**Tauromuricholic acid**

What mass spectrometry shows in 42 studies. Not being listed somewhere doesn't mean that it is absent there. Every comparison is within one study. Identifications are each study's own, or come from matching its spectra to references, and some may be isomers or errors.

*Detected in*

• blood serum (Mus musculus); 7 studies
• blood plasma (Homo sapiens); 6 studies
• blood plasma (Mus musculus); 6 studies
• blood serum (Homo sapiens); 3 studies
• cecal contents (Mus musculus); 3 studies
• urine (Homo sapiens); 2 studies
• lung (Mus musculus); 2 studies
• feces (Mus musculus); 2 studies
• liver (Mus musculus); 2 studies
• liver (Rattus norvegicus); 2 studies
• blood plasma (Rattus norvegicus); 2 studies
• colon mucosa (Homo sapiens); 1 study
• blood serum (Homo sapiens with Plasmodium falciparum); 1 study
• melanoma xenograft tumor (Homo sapiens with Mus musculus); 1 study
• blood plasma (Macaca mulatta); 1 study
• hindbrain (Mus musculus); 1 study
• cecal contents (Mus musculus with Clostridioides difficile); 1 study
• blood (Mus musculus); 1 study
• blood plasma (Mus musculus with Plasmodium chabaudi); 1 study
• cecum (Mus musculus with Escherichia coli); 1 study
• cecum (Mus musculus); 1 study
• heart (Mus musculus); 1 study
• colon contents (Mus musculus); 1 study
• colon mucosa (Mus musculus); 1 study
• proximal small intestine contents (Mus musculus); 1 study
• mid small intestine contents (Mus musculus); 1 study
• distal small intestine contents (Mus musculus); 1 study
• feces (Mus musculus with Limosilactobacillus reuteri); 1 study
• gastrocnemius muscle (Mus musculus); 1 study
• cecum (Rattus norvegicus); 1 study
• blood serum (Rattus norvegicus); 1 study
• right ventricle (Rattus norvegicus); 1 study
• hippocampus (Rattus norvegicus); 1 study
• gastrocnemius muscle (Rattus norvegicus); 1 study
• lung (Rattus norvegicus); 1 study
• brown adipose tissue (Rattus norvegicus); 1 study
• white adipose tissue (Rattus norvegicus); 1 study
• kidney (Rattus norvegicus); 1 study
• heart (Rattus norvegicus); 1 study

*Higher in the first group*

• plasma of female NZO/HILtJ mice | Plasmodium chabaudi infection vs uninfected | 4.8-fold (n=10)
• plasma of mice bearing A375 human melanoma xenografts | long-chain triglyceride ketogenic diet vs control diet | 3.7-fold (n=11)
• plasma of mice bearing A375 human melanoma xenografts | LCT-MCT ketogenic diet vs control diet | 4.1-fold (n=10)
• plasma of mice bearing WM3000 human melanoma xenografts | LCT-MCT ketogenic diet vs control diet | 9.9-fold (n=12)
• plasma of mice bearing WM3311 human melanoma xenografts | long-chain triglyceride ketogenic diet vs control diet | 5.1-fold (n=10); this study has 3 more such comparisons
• plasma of adult male mice | Dp16 vs wild type, males | 140-fold (n=5)
• plasma of male and female mice | high-fat diet vs control diet, in Dp16 mice | 16-fold (n=10)
• plasma of male and female mice | Dp16 vs wild type, both on high-fat diet | 31-fold (n=13)
• blood serum of male Wistar rats | antibiotic cocktail vs no antibiotics, in diet-induced obesity | 2.9-fold (n=6)
• cecal contents of male 129S1 mice fed a high-fat diet vs cecal contents of male C57BL/6J mice fed a high-fat diet | 129S1 vs C57BL/6J | 16-fold (n=6)
• cecal contents of male 129S6 mice fed a high-fat diet vs cecal contents of male C57BL/6J mice fed a high-fat diet | 129S6 vs C57BL/6J | 13-fold (n=6)
• cecum of male Wistar rats | antibiotic cocktail vs no antibiotics, in diet-induced obesity | 36-fold (n=6)
• cecum of male Wistar rats | antibiotic cocktail vs no antibiotics, after RYGB | 8.2-fold (n=9)
• A375 human melanoma xenograft tumors in mice | long-chain triglyceride ketogenic diet vs control diet | 3.8-fold (n=12)
• A375 human melanoma xenograft tumors in mice | LCT-MCT ketogenic diet vs control diet | 8.3-fold (n=10)
• WM3311 human melanoma xenograft tumors in mice | long-chain triglyceride ketogenic diet vs control diet | 3.7-fold (n=9)
• luminal contents of the mid small intestine of C57BL/6 mice | amoxicillin vs vehicle | 2.2-fold (n=6)

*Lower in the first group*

• cecal content of cefoperazone-treated adult C57BL/6 mice | 30 h after C. difficile challenge vs before challenge | 6.9-fold (n=7)
• liver of C57BL/6 mice | 21 days vs 7 days after birth | 1.7-fold (n=5)
• liver of C57BL/6 mice | 28 days vs 7 days after birth | 2.1-fold (n=5)
• liver of C57BL/6 mice | 56 days vs 7 days after birth | 3.2-fold (n=5)
• lung tissue of adult male C57BL/6J mice | ozone vs air, both on control water | 3.4-fold (n=8)
• right ventricular free wall of adult male rats | SC144 vs vehicle, both in monocrotaline rats | 3.6-fold (n=10)